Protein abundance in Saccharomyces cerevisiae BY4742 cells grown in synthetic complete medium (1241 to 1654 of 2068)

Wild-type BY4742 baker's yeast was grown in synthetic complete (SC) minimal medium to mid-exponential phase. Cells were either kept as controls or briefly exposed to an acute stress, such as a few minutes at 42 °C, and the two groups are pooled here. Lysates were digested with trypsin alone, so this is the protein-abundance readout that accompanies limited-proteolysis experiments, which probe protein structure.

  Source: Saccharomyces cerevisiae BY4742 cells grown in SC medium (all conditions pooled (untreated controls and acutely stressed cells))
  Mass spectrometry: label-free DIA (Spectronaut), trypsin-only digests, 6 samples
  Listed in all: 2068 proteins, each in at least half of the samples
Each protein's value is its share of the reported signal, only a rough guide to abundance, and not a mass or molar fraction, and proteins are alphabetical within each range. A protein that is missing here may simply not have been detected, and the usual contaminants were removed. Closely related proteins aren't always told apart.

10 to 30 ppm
  ACH1 – Acetyl-CoA hydrolase [P32316]
  AFG2 – ATPase family gene 2 protein [P32794]
  ALD3 – Aldehyde dehydrogenase [NAD(P)+] 2 [P54114]
  ALE1 – Lysophospholipid acyltransferase [Q08548]
  ANP1 – Mannan polymerase II complex ANP1 subunit [P32629]
  APL4 – AP-1 complex subunit gamma-1 [Q12028]
  APL5 – AP-3 complex subunit delta [Q08951]
  APM3 – AP-3 complex subunit mu [P38153]
  ARG3 – Ornithine carbamoyltransferase [P05150]
  ARG8 – Acetylornithine aminotransferase, mitochondrial [P18544]
  ARP7 – Actin-related protein 7 [Q12406]
  ATG42 – Vacuolar serine-type carboxypeptidase ATG42 [P38109]
  ATP16 – ATP synthase subunit delta, mitochondrial [Q12165]
  BFR2 – Protein BFR2 [Q06631]
  BNA3 – Probable kynurenine--oxoglutarate transaminase BNA3 [P47039]
  BNA5 – Kynureninase [Q05979]
  BOL3 – BolA-like protein 3 [P39724]
  CAB2 – Phosphopantothenate--cysteine ligase CAB2 [P40506]
  CAB4 – Phosphopantetheine adenylyltransferase [P53332]
  CCW12 – Covalently-linked cell wall protein 12 [Q12127]
  CDC1 – Cell division control protein 1 [P40986]
  CDC53 – Cell division control protein 53 [Q12018]
  CHO1 – CDP-diacylglycerol--serine O-phosphatidyltransferase [P08456]
  CIR2 – Probable electron transfer flavoprotein-ubiquinone oxidoreductase, mitochondrial [Q08822]
  CKA2 – Casein kinase II subunit alpha' [P19454]
  CKB2 – Casein kinase II subunit beta' [P38930]
  CMP2 – Serine/threonine-protein phosphatase 2B catalytic subunit A2 [P14747]
  CNS1 – Hsp70/Hsp90 co-chaperone CNS1 [P33313]
  COX5B – Cytochrome c oxidase subunit 5B, mitochondrial [P00425]
  CUE4 – CUE domain-containing protein CUE4 [Q04201]
  DBP6 – ATP-dependent RNA helicase DBP6 [P53734]
  DIP2 – U3 small nucleolar RNA-associated protein 12 [Q12220]
  DOM34 – Protein DOM34 [P33309]
  DOT5 – Peroxiredoxin DOT5 [P40553]
  DOT6 – Transcriptional regulatory protein DOT6 [P40059]
  DPL1 – Sphingosine-1-phosphate lyase [Q05567]
  DUS3 – tRNA-dihydrouridine(47) synthase [NAD(P)(+)] [Q06053]
  ECM1 – Shuttling pre-60S factor ECM1 [P39715]
  ECM16 – Probable ATP-dependent RNA helicase DHR1 [Q04217]
  EFG1 – rRNA-processing protein EFG1 [Q3E705]
  EGT2 – Protein EGT2 [P42835]
  EMC2 – ER membrane protein complex subunit 2 [P47133]
  EMC4 – ER membrane protein complex subunit 4 [P53073]
  EMC5 – ER membrane protein complex subunit 5 [P40540]
  ENA1 – Sodium/potassium exporting P-type ATPase 1 [P13587]
  ENP2 – Ribosome biogenesis protein ENP2 [P48234]
  EPS1 – ER-retained PMA1-suppressing protein 1 [P40557]
  ERJ5 – ER-localized J domain-containing protein 5 [P43613]
  ERO1 – Endoplasmic oxidoreductin-1 [Q03103]
  ERV29 – ER-derived vesicles protein ERV29 [P53337]
  FMP41 – Oxaloacetate tautomerase FMP41, mitochondrial [P53889]
  FRA1 – Putative Xaa-Pro aminopeptidase FRA1 [Q07825]
  FUN30 – ATP-dependent helicase FUN30 [P31380]
  GCD1 – Translation initiation factor eIF2B subunit gamma [P09032]
  GCD10 – tRNA (adenine(58)-N(1))-methyltransferase non-catalytic subunit TRM6 [P41814]
  GCN3 – Translation initiation factor eIF2B subunit alpha [P14741]
  GEA2 – ARF guanine-nucleotide exchange factor 2 [P39993]
  GET4 – Golgi to ER traffic protein 4 [Q12125]
  GIR2 – Protein GIR2 [Q03768]
  GLE2 – mRNA export factor GLE2 [P40066]
  GNA1 – Glucosamine 6-phosphate N-acetyltransferase [P43577]
  GON7 – EKC/KEOPS complex subunit GON7 [P46984]
  GOS1 – Golgi SNAP receptor complex member 1 [P38736]
  GPH1 – Glycogen phosphorylase [P06738]
  GRH1 – GRASP65 homolog protein 1 [Q04410]
  GSH2 – Glutathione synthetase GSH2 [Q08220]
  HCA4 – ATP-dependent RNA helicase HCA4 [P20448]
  HEM3 – Porphobilinogen deaminase [P28789]
  HFD1 – Fatty aldehyde dehydrogenase HFD1 [Q04458]
  HIS5 – Histidinol-phosphate aminotransferase [P07172]
  HMG1 – 3-hydroxy-3-methylglutaryl-coenzyme A reductase 1 [P12683]
  HRK1 – Serine/threonine-protein kinase HRK1 [Q08732]
  HRR25 – Casein kinase I homolog HRR25 [P29295]
  HSP42 – Heat shock protein 42 [Q12329]
  HUB1 – Ubiquitin-like modifier HUB1 [Q6Q546]
  HXT2 – High-affinity glucose transporter HXT2 [P23585]
  HXT7 – High-affinity hexose transporter HXT7 [P39004]
  IMP3 – U3 small nucleolar ribonucleoprotein protein IMP3 [P32899]
  INH1 – F(1)-ATPase inhibitor IF(1), mitochondrial [P01097]
  INP53 – Polyphosphatidylinositol phosphatase INP53 [Q12271]
  IPI3 – Pre-rRNA-processing protein IPI3 [P53877]
  IRC24 – Benzil reductase ((S)-benzoin forming) IRC24 [P40580]
  ISD11 – Protein ISD11 [Q6Q560]
  KAP104 – Importin subunit beta-2 [P38217]
  KTR4 – Probable mannosyltransferase KTR4 [P38131]
  LCP5 – U3 small nucleolar ribonucleoprotein protein LCP5 [P40079]
  LEO1 – RNA polymerase-associated protein LEO1 [P38439]
  LIP5 – Lipoyl synthase, mitochondrial [P32875]
  LSB5 – LAS seventeen-binding protein 5 [P25369]
  LSM1 – LSM1-LSM7 complex subunit LSM1 [P47017]
  LSM3 – LSM complex subunit LSM3 [P57743]
  LSM6 – LSM complex subunit LSM6 [Q06406]
  LSM7 – LSM complex subunit LSM7 [P53905]
  LYS20 – Homocitrate synthase, cytosolic isozyme [P48570]
  MAK11 – Protein MAK11 [P20484]
  MAK5 – ATP-dependent RNA helicase MAK5 [P38112]
  MAS1 – Mitochondrial-processing peptidase subunit beta [P10507]
  MAS2 – Mitochondrial-processing peptidase subunit alpha [P11914]
  MDG1 – Signal transduction protein MDG1 [P53885]
  MDJ1 – DnaJ homolog 1, mitochondrial [P35191]
  MET13 – Methylenetetrahydrofolate reductase 2 [P53128]
  MET22 – 3'(2'),5'-bisphosphate nucleotidase [P32179]
  MET7 – Folylpolyglutamate synthase [Q08645]
  MEX67 – mRNA export factor MEX67 [Q99257]
  MIC60 – MICOS complex subunit MIC60 [P36112]
  MKT1 – Post-transcriptional regulator MKT1 [P40850]
  MLC2 – Myosin light chain 2 [Q06580]
  MLP1 – Protein MLP1 [Q02455]
  MOT2 – General negative regulator of transcription subunit 4 [P34909]
  MPD2 – Protein disulfide isomerase MPD2 [Q99316]
  MRP4 – Small ribosomal subunit protein uS2m [P32902]
  MRPS5 – Small ribosomal subunit protein uS5m [P33759]
  MRS6 – Rab proteins geranylgeranyltransferase component A [P32864]
  MXR1 – Peptide methionine sulfoxide reductase [P40029]
  MXR2 – Peptide methionine sulfoxide reductase 2 [P25566]
  NAB6 – RNA-binding protein NAB6 [Q03735]
  NGR1 – Negative growth regulatory protein NGR1 [P32831]
  NNT1 – Protein N-terminal and lysine N-methyltransferase EFM7 [Q05874]
  NOC3 – Nucleolar complex-associated protein 3 [Q07896]
  NOP9 – Nucleolar protein 9 [P47077]
  NOT5 – General negative regulator of transcription subunit 5 [Q12514]
  NPL4 – Nuclear protein localization protein 4 [P33755]
  NSA1 – Ribosome biogenesis protein NSA1 [P53136]
  NUP1 – Nucleoporin NUP1 [P20676]
  NUP116 – Nucleoporin NUP116/NSP116 [Q02630]
  NUP133 – Nucleoporin NUP133 [P36161]
  NUP188 – Nucleoporin NUP188 [P52593]
  NUP53 – Nucleoporin NUP53 [Q03790]
  ODC2 – Mitochondrial 2-oxodicarboxylate carrier 2 [Q99297]
  OPI3 – Phosphatidyl-N-methylethanolamine N-methyltransferase [P05375]
  OSH7 – Oxysterol-binding protein homolog 7 [P38755]
  OXP1 – 5-oxoprolinase [P28273]
  PAC10 – Prefoldin subunit 3 [P48363]
  PAF1 – RNA polymerase II-associated protein 1 [P38351]
  PAM16 – Mitochondrial import inner membrane translocase subunit TIM16 [P42949]
  PAP1 – Poly(A) polymerase [P29468]
  PEX19 – Peroxisomal membrane protein import receptor PEX19 [Q07418]
  PFF1 – Vacuolar membrane protease [P38244]
  PHO8 – Repressible alkaline phosphatase [P11491]
  PIN4 – RNA-binding protein PIN4 [P34217]
  PMU1 – Probable phosphoglycerate mutase PMU1 [P36069]
  PNP1 – Purine nucleoside phosphorylase [Q05788]
  POL5 – rDNA transcriptional regulator POL5 [P39985]
  POM152 – Nucleoporin POM152 [P39685]
  PRS4 – Ribose-phosphate pyrophosphokinase 4 [P38063]
  PUF3 – mRNA-binding protein PUF3 [Q07807]
  PYC1 – Pyruvate carboxylase 1 [P11154]
  PYK2 – Pyruvate kinase 2 [P52489]
  RCN2 – Regulator of calcineurin 2 [Q12044]
  REE1 – Regulation of enolase protein 1 [P40893]
  REP1 – Partitioning protein REP1 [P03871]
  RHO5 – GTP-binding protein RHO5 [P53879]
  RIA1 – Ribosome assembly protein 1 [P53893]
  RIB1 – GTP cyclohydrolase-2 [P38066]
  RIB5 – Riboflavin synthase [P38145]
  RIX1 – Pre-rRNA-processing protein RIX1 [P38883]
  RKM1 – Ribosomal lysine N-methyltransferase 1 [Q08961]
  RPB9 – DNA-directed RNA polymerase II subunit RPB9 [P27999]
  RPC37 – DNA-directed RNA polymerase III subunit RPC5 [P36121]
  RQC2 – Ribosome quality control complex subunit 2 [Q12532]
  RRP4 – Exosome complex component RRP4 [P38792]
  RRP6 – Exosome complex exonuclease RRP6 [Q12149]
  RRP9 – Ribosomal RNA-processing protein 9 [Q06506]
  RSA4 – Ribosome assembly protein 4 [P25382]
  RTF1 – RNA polymerase-associated protein RTF1 [P53064]
  SAM3 – S-adenosylmethionine permease SAM3 [Q08986]
  SCW11 – Probable family 17 glucosidase SCW11 [P53189]
  SDC1 – COMPASS component SDC1 [Q03323]
  SDO1 – Ribosome maturation protein SDO1 [Q07953]
  SDS23 – Protein SDS23 [P53172]
  SEC62 – Translocation protein SEC62 [P21825]
  SEC65 – Signal recognition particle subunit SEC65 [P29478]
  SFH1 – Chromatin structure-remodeling complex subunit SFH1 [Q06168]
  SFH5 – Phosphatidylinositol transfer protein SFH5 [P47008]
  SIN3 – Transcriptional regulatory protein SIN3 [P22579]
  SKI3 – Superkiller protein 3 [P17883]
  SKI8 – Antiviral protein SKI8 [Q02793]
  SML1 – Ribonucleotide reductase inhibitor protein SML1 [Q04964]
  SNX3 – Sorting nexin-3 [Q08826]
  SPC2 – Signal peptidase complex subunit 2 [Q04969]
  SPT15 – TATA-box-binding protein [P13393]
  SPT4 – Transcription elongation factor SPT4 [P32914]
  SRN2 – Protein SRN2 [Q99176]
  SRP101 – Signal recognition particle receptor subunit alpha homolog [P32916]
  SSA4 – Heat shock protein SSA4 [P22202]
  STE23 – A-factor-processing enzyme [Q06010]
  STF1 – F(1)-ATPase inhibitor STF1, mitochondrial [P01098]
  STH1 – Nuclear protein STH1/NPS1 [P32597]
  SUN4 – Probable secreted beta-glucosidase SUN4 [P53616]
  SVL3 – Styryl dye vacuolar localization protein 3 [Q03088]
  SWI3 – SWI/SNF complex subunit SWI3 [P32591]
  TAF10 – SAGA complex/transcription factor TFIID complex subunit TAF10 [Q12030]
  TAF5 – SAGA complex/transcription factor TFIID complex subunit TAF5 [P38129]
  TAF6 – SAGA complex/transcription factor TFIID complex subunit TAF6 [P53040]
  TED1 – Protein TED1 [P40533]
  TFG1 – Transcription initiation factor IIF subunit alpha [P41895]
  TMA16 – Translation machinery-associated protein 16 [Q08687]
  TOP1 – DNA topoisomerase 1 [P04786]
  TRA1 – SAGA complex/NuA4 acetyltransferase complex subunit TRA1 [P38811]
  TRM3 – tRNA (guanosine(18)-2'-O)-methyltransferase [Q07527]
  TRM5 – tRNA (guanine(37)-N(1))-methyltransferase [P38793]
  TRP4 – Anthranilate phosphoribosyltransferase [P07285]
  TSC10 – 3-ketodihydrosphingosine reductase TSC10 [P38342]
  TSC13 – Very-long-chain enoyl-CoA reductase [Q99190]
  TYR1 – Prephenate dehydrogenase [NADP(+)] [P20049]
  UBA2 – Ubiquitin-activating enzyme E1-like [P52488]
  UBP1 – Ubiquitin carboxyl-terminal hydrolase 1 [P25037]
  UBP15 – Ubiquitin carboxyl-terminal hydrolase 15 [P50101]
  URA8 – CTP synthase 2 [P38627]
  UTP13 – U3 small nucleolar RNA-associated protein 13 [Q05946]
  UTP18 – U3 small nucleolar RNA-associated protein 18 [P40362]
  UTP21 – U3 small nucleolar RNA-associated protein 21 [Q06078]
  UTP23 – rRNA-processing protein UTP23 [Q12339]
  UTP7 – U3 small nucleolar RNA-associated protein 7 [P40055]
  UTP8 – U3 small nucleolar RNA-associated protein 8 [P53276]
  UTP9 – U3 small nucleolar RNA-associated protein 9 [P38882]
  VMA9 – V-type proton ATPase subunit e [Q3E7B6]
  VPS45 – Vacuolar protein sorting-associated protein 45 [P38932]
  VPS74 – Vacuolar protein sorting-associated protein 74 [Q06385]
  VTI1 – t-SNARE VTI1 [Q04338]
  YBL028C – UPF0642 protein YBL028C [P38202]
  YBR053C – Uncharacterized protein YBR053C [P38235]
  YBR056W – Uncharacterized glycosyl hydrolase YBR056W [P38081]
  YBR126W-A – Uncharacterized protein YBR126W-A [Q8TGU7]
  YFR016C – Uncharacterized protein YFR016C [P43597]
  YIF1 – Protein transport protein YIF1 [P53845]
  YJU3 – Monoglyceride lipase [P28321]
  YLR118C – Acyl-protein thioesterase 1 [Q12354]
  YLR361C-A – Uncharacterized protein YLR361C-A [Q3E795]
  YLR413W – Cell membrane protein YLR413W [Q06689]
  YME1 – Mitochondrial inner membrane i-AAA protease supercomplex subunit YME1 [P32795]
  YML079W – Uncharacterized protein YML079W [Q03629]
  YPD1 – Phosphorelay intermediate protein YPD1 [Q07688]
  YPT7 – Ypt/Rab-type GTPase YPT7 [P32939]
  YRA2 – RNA annealing protein YRA2 [P36036]
  YRB2 – Ran-specific GTPase-activating protein 2 [P40517]
  YUH1 – Ubiquitin carboxyl-terminal hydrolase YUH1 [P35127]

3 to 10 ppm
  ACL4 – Assembly chaperone of RPL4 [Q03771]
  AGE2 – ADP-ribosylation factor GTPase-activating protein effector protein 2 [P40529]
  AIM17 – Probable oxidoreductase AIM17 [P23180]
  AIM6 – Altered inheritance of mitochondria protein 6 [Q07716]
  AOS1 – DNA damage tolerance protein RHC31 [Q06624]
  APD1 – Actin patches distal protein 1 [P38281]
  APL6 – AP-3 complex subunit beta [P46682]
  APS3 – AP-3 complex subunit sigma [P47064]
  ARL1 – ADP-ribosylation factor-like protein 1 [P38116]
  BCH1 – Protein BCH1 [Q05029]
  BDF1 – Bromodomain-containing factor 1 [P35817]
  BET1 – Protein transport protein BET1 [P22804]
  BRE1 – E3 ubiquitin-protein ligase BRE1 [Q07457]
  BUD21 – U3 small nucleolar RNA-associated protein 16 [Q08492]
  CCC1 – Protein CCC1 [P47818]
  CCR4 – CCR4-Not complex 3'-5'-exoribonuclease subunit Ccr4 [P31384]
  CDC14 – Tyrosine-protein phosphatase CDC14 [Q00684]
  CDC55 – Protein phosphatase PP2A regulatory subunit B [Q00362]
  CEG1 – mRNA-capping enzyme subunit alpha [Q01159]
  CEX1 – Cytoplasmic export protein 1 [Q12453]
  CKI1 – Choline kinase [P20485]
  CMC2 – COX assembly mitochondrial protein 2 [Q3E7A4]
  CPR7 – Peptidyl-prolyl cis-trans isomerase CYP7 [P47103]
  CRH1 – Congo red hypersensitive protein 1 [P53301]
  CSE1 – Importin alpha re-exporter [P33307]
  CSL4 – Exosome complex component CSL4 [P53859]
  CTT1 – Catalase T [P06115]
  CUE1 – Coupling of ubiquitin conjugation to ER degradation protein 1 [P38428]
  DAD2 – DASH complex subunit DAD2 [P36162]
  DBP7 – ATP-dependent RNA helicase DBP7 [P36120]
  DBP8 – ATP-dependent RNA helicase DBP8 [P38719]
  DDI1 – DNA damage-inducible protein 1 [P40087]
  DIC1 – Mitochondrial dicarboxylate transporter [Q06143]
  DIS3 – Exosome complex exonuclease DIS3 [Q08162]
  DPH2 – 2-(3-amino-3-carboxypropyl)histidine synthase subunit 2 [P32461]
  EDC3 – Enhancer of mRNA-decapping protein 3 [P39998]
  EFM1 – Protein-lysine N-methyltransferase EFM1 [P38732]
  ELP4 – Elongator complex protein 4 [Q02884]
  EMW1 – Essential for maintenance of the cell wall protein 1 [P42842]
  ENT5 – Epsin-5 [Q03769]
  ESF2 – Pre-rRNA-processing protein ESF2 [P53743]
  FTR1 – Plasma membrane iron permease [P40088]
  GAL83 – SNF1 protein kinase subunit beta-3 [Q04739]
  GCV1 – Aminomethyltransferase, mitochondrial [P48015]
  GET1 – Golgi to ER traffic protein 1 [P53192]
  GOR1 – Glyoxylate reductase 1 [P53839]
  GPA1 – Guanine nucleotide-binding protein alpha-1 subunit [P08539]
  GRX7 – Monothiol glutaredoxin-7 [P38068]
  GTS1 – Protein GTS1 [P40956]
  HEL2 – E3 ubiquitin-protein ligase HEL2 [Q05580]
  IGO2 – mRNA stability protein IGO2 [Q9P305]
  IMH1 – Golgin IMH1 [Q06704]
  ISN1 – IMP-specific 5'-nucleotidase 1 [Q99312]
  KTI12 – Protein KTI12 [P34253]
  LEM3 – Phospholipid-transporting ATPase accessory subunit LEM3 [P42838]
  LRP1 – Exosome complex protein LRP1 [P38801]
  MCM4 – DNA replication licensing factor MCM4 [P30665]
  MCM5 – Minichromosome maintenance protein 5 [P29496]
  MEF1 – Elongation factor G, mitochondrial [P25039]
  MIC19 – MICOS complex subunit MIC19 [P43594]
  MNN1 – Alpha-1,3-mannosyltransferase MNN1 [P39106]
  MPM1 – Mitochondrial peculiar membrane protein 1 [P40364]
  MRP1 – Small ribosomal subunit protein mS43 [P10662]
  MRP20 – Large ribosomal subunit protein uL23m [P32387]
  MRPL13 – Large ribosomal subunit protein mL50 [Q02204]
  MRPL15 – Large ribosomal subunit protein mL57 [P36523]
  MRPL36 – Large ribosomal subunit protein bL31m [P36531]
  MRPS8 – Small ribosomal subunit protein uS8m [Q03799]
  MSS51 – Protein MSS51, mitochondrial [P32335]
  NBA1 – Protein NBA1 [Q08229]
  NIC96 – Nucleoporin NIC96 [P34077]
  NMA1 – Nicotinamide/nicotinic acid mononucleotide adenylyltransferase 1 [Q06178]
  NPC2 – Phosphatidylglycerol/phosphatidylinositol transfer protein [Q12408]
  NRD1 – Protein NRD1 [P53617]
  NUC1 – Mitochondrial nuclease [P08466]
  NUP157 – Nucleoporin NUP157 [P40064]
  NUP170 – Nucleoporin NUP170 [P38181]
  NVJ2 – Nucleus-vacuole junction protein 2 [Q06833]
  NYV1 – Vacuolar v-SNARE NYV1 [Q12255]
  OCA1 – Putative tyrosine-protein phosphatase OCA1 [P50946]
  OST3 – Dolichyl-diphosphooligosaccharide--protein glycosyltransferase subunit 3 [P48439]
  PAM17 – Presequence translocated-associated motor subunit PAM17, mitochondrial [P36147]
  PAR32 – Protein PAR32 [Q12515]
  PCC1 – EKC/KEOPS complex subunit PCC1 [Q3E833]
  PDP3 – NuA3 HAT complex component PDP3 [Q06188]
  PHO91 – Low-affinity phosphate transporter PHO91 [P27514]
  PIS1 – CDP-diacylglycerol--inositol 3-phosphatidyltransferase [P06197]
  PPN1 – Endopolyphosphatase [Q04119]
  PPZ1 – Serine/threonine-protein phosphatase PP-Z1 [P26570]
  PRP19 – Pre-mRNA-processing factor 19 [P32523]
  PTC5 – [Pyruvate dehydrogenase [acetyl-transferring]]-phosphatase 1, mitochondrial [Q12511]
  PTC7 – Protein phosphatase 2C homolog 7, mitochondrial [P38797]
  PTK2 – Serine/threonine-protein kinase PTK2/STK2 [P47116]
  PUF4 – Pumilio homology domain family member 4 [P25339]
  PUP1 – Proteasome subunit beta type-2 [P25043]
  PUS4 – tRNA pseudouridine synthase 4 [P48567]
  RAD51 – DNA repair protein RAD51 [P25454]
  RAT1 – 5'-3' exoribonuclease 2 [Q02792]
  RBK1 – Ribokinase [P25332]
  RCL1 – rRNA processing protein RCL1 [Q08096]
  REH1 – Cytoplasmic 60S subunit biogenesis factor REH1 [Q06709]
  REI1 – Cytoplasmic 60S subunit biogenesis factor REI1 [P38344]
  RER1 – Protein RER1 [P25560]
  RET1 – DNA-directed RNA polymerase III subunit RPC2 [P22276]
  REX2 – Oligoribonuclease, mitochondrial [P54964]
  RFA3 – Replication factor A protein 3 [P26755]
  RFC1 – Replication factor C subunit 1 [P38630]
  RFC4 – Replication factor C subunit 4 [P40339]
  RIO2 – Serine/threonine-protein kinase RIO2 [P40160]
  RIP1 – Cytochrome b-c1 complex subunit Rieske, mitochondrial [P08067]
  ROT2 – Glucosidase 2 subunit alpha [P38138]
  RPC17 – DNA-directed RNA polymerase III subunit RPC9 [P47076]
  RPF1 – Ribosome production factor 1 [P38805]
  RRP8 – 25S rRNA (adenine(645)-N(1))-methyltransferase [P38961]
  RSC4 – Chromatin structure-remodeling complex subunit RSC4 [Q02206]
  RSC6 – Chromatin structure-remodeling complex protein RSC6 [P25632]
  RSR1 – Ras-related protein RSR1 [P13856]
  RTS1 – Serine/threonine-protein phosphatase 2A 56 kDa regulatory subunit delta isoform [P38903]
  RUD3 – GRIP domain-containing protein RUD3 [Q12234]
  SAP190 – SIT4-associating protein SAP190 [P36123]
  SCP1 – Transgelin [Q08873]
  SDS24 – Protein SDS24 [P38314]
  SEC66 – Translocation protein SEC66 [P33754]
  SEC9 – Protein transport protein SEC9 [P40357]
  SEG1 – Eisosome protein SEG1 [Q04279]
  SFT1 – Protein transport protein SFT1 [P43682]
  SGN1 – RNA-binding protein SGN1 [P40561]
  SIT4 – Serine/threonine-protein phosphatase PP1-1 [P20604]
  SLX9 – Ribosome biogenesis protein SLX9 [P53251]
  SMD2 – Small nuclear ribonucleoprotein Sm D2 [Q06217]
  SOP4 – Protein SOP4 [P39543]
  SPC3 – Signal peptidase complex subunit 3 [Q12133]
  SPE2 – S-adenosylmethionine decarboxylase proenzyme [P21182]
  SSE2 – Heat shock protein homolog SSE2 [P32590]
  STE20 – Serine/threonine-protein kinase STE20 [Q03497]
  SUA7 – Transcription initiation factor IIB [P29055]
  SYH1 – SMY2 homolog 2 [Q02875]
  TAF12 – SAGA complex/transcription factor TFIID complex subunit TAF12 [Q03761]
  TAF9 – SAGA complex/transcription factor TFIID complex subunit TAF9 [Q05027]
  TAH1 – TPR repeat-containing protein associated with Hsp90 [P25638]
  TAT1 – Valine/tyrosine/tryptophan amino-acid permease 1 [P38085]
  TFS1 – Carboxypeptidase Y inhibitor [P14306]
  TMA23 – Protein TMA23 [Q03525]
  TMC1 – AN1-type zinc finger protein TMC1 [Q08422]
  TOM71 – Protein TOM71 [P38825]
  TRM44 – tRNA (uracil-O(2)-)-methyltransferase [Q02648]
  TRX3 – Thioredoxin-3, mitochondrial [P25372]
  TSR4 – 20S rRNA accumulation protein 4 [P25040]
  TY1B-LR3 – Transposon Ty1-LR3 Gag-Pol polyprotein [P0C2I6]
  TYW1 – S-adenosyl-L-methionine-dependent tRNA 4-demethylwyosine synthase [Q08960]
  UBP14 – Ubiquitin carboxyl-terminal hydrolase 14 [P38237]
  UME6 – Transcriptional regulatory protein UME6 [P39001]
  URB1 – Nucleolar pre-ribosomal-associated protein 1 [P34241]
  URE2 – Transcriptional regulator URE2 [P23202]
  UTP20 – U3 small nucleolar RNA-associated protein 20 [P35194]
  UTP5 – U3 small nucleolar RNA-associated protein 5 [Q04177]
  VPS24 – Vacuolar protein-sorting-associated protein 24 [P36095]
  WHI2 – Growth regulation protein [P12611]
  YBR096W – Probable thioesterase YBR096W [P38256]
  YCR016W – Uncharacterized protein YCR016W [P25617]
  YCR087C-A – UPF0743 protein YCR087C-A [P37263]
  YCR090C – UPF0587 protein YCR090C [P25654]
  YGK1 – 5'-deoxynucleotidase YGK1 [P53144]
  YHI9 – Uncharacterized isomerase YHI9 [P38765]
  YHR127W – Uncharacterized protein YHR127W [P38833]
  YIM1 – Protein YIM1 [P28625]
  YIR035C – Uncharacterized oxidoreductase YIR035C [P40579]
  YJR142W – Uncharacterized protein YJR142W [P47173]
  YKL069W – Free methionine-R-sulfoxide reductase [P36088]
  YKR070W – Mitochondrial hydrolase YKR070W [P36151]
  YML6 – Large ribosomal subunit protein uL4m [P51998]
  YMR31 – Alpha-ketoglutarate dehydrogenase subunit 4, mitochondrial [P19955]
  YNL035C – Uncharacterized WD repeat-containing protein YNL035C [P53962]
  YPR127W – Putative pyridoxal reductase [Q06494]
  YPT6 – GTP-binding protein YPT6 [Q99260]
  YVH1 – Tyrosine-protein phosphatase YVH1 [Q02256]
  ZTA1 – Probable quinone oxidoreductase [P38230]